## Xenopus tropicalis Phosphoglycerate kinase (pgk1)

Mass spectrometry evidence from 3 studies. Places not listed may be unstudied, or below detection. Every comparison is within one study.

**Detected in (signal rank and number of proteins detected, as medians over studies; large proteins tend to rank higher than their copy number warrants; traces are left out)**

- embryo | no. 20 of 1900 (1 study)
- toe tip | no. 140 of 2300 (1 study)
- back skin | no. 230 of 2100 (1 study)
- stratum corneum | no. 100 of 290 (1 study)
- toe tip with claw | no. 300 of 2100 (1 study)